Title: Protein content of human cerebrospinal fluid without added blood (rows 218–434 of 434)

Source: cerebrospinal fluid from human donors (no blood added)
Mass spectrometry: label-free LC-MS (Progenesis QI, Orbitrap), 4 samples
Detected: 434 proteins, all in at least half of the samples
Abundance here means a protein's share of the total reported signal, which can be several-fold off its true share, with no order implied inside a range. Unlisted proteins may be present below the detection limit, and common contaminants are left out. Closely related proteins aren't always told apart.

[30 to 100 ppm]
ADGRL1; ENO2; FBLN2.

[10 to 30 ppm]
ALDOA; AXL; BLVRB; BTD; C16orf89; C4A; CA3; CALR; CBLN3; CGREF1; CHRDL1; CNTNAP4; CTSZ; DCN.
EFEMP2; EFNB2; ENO1; FAM3C; FETUB; FSTL1; GAPDH; GNPTG; GPX3; HGFAC; HSPA5; ICOSLG; IGHM; IL6ST.
ISLR; ITIH3; ITIH5; KLKB1; LAMC1; LDHB; LMAN2; LRP1; LRRC4B; LTBP1; LTBP2; MASP1; MEGF10; MMP2.
NICOL1; NRXN1; OAF; OMD; PCDH1; PGK1; PLXNB2; PNP; POMGNT1; PPIA; PPIB; PRDX6; PRELP; PSAP.
PTN; PTPRD; PTPRN2; QSOX1; RNASET2; RTN4R; SDF4; SELENBP1; SEMA6D; SERPINI1; SEZ6L2; SLC4A1; SPOCK3; SPTA1.
SPTB; TMEM132A; VCP; WFIKKN2.

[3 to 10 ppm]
AEBP1; ALAD; APOC3; APOM; ATIC; ATP6AP2; BPGM; C4BPA; CD163; CDH15; CELSR2; CFL1; CHI3L2; COCH.
COL6A3; COMP; CPN2; CTSH; CTSS; ECM2; EPB41; ESD; F10; F9; FBN1; FLNA; FRZB; FSTL4.
GOLM1; GOT1; GPC1; HBQ1; HPR; HSPB1; HYOU1; ICAM5; LTF; MAG; MAN1A1; MEGF9; MYDGF; NRXN2.
NRXN3; NTRK2; NUCB1; PCDHAC2; PDYN; PFN1; PRDX1; PRKCSH; RGMA; SELENOP; SERPINA5; SHBG; SLC2A1; SLC3A2.
SORL1; SPOCK2; TLN1; TXN; TYRO3; YWHAZ.

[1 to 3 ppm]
ADSL; AGRN; APEH; CBR1; CPVL; CYCS; EPB42; GDI2; GGH; GSTO1; H4C1; HMBS; HSPA8; IGFALS; JCHAIN; LDHA; MPP1; NSFL1C; PAPLN; PDIA3; PI16; PLEKHB1; RAD23A; RNH1.
ROBO1; SH3BGRL; SNED1; TNXB; UBA1; YWHAE.

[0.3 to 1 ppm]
AK1; BLVRA; CAPN1; CCT6A; DSP; HEBP1; LAMP2; MPST; PCMT1; PGD; PSMA6; RAN; SNCA; STIP1; STOM; TALDO1; TGM2; USP5; VCL.

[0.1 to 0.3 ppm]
ADD1; AHCY; DPP3; F13A1; FERMT3; GFUS; MYH9; NAPRT; NUTF2; OLA1; PSMA4; PSME1; UBE2L3; USP14.

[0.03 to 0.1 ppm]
ADD2; CYB5A; FABP5; GCLC; GLRX; GSR; LTA4H; PSMC1.

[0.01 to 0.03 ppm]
ACLY; HSPA1A; MTAP; TCP1; TXNL1; UBE2N.

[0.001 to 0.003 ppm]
GET3.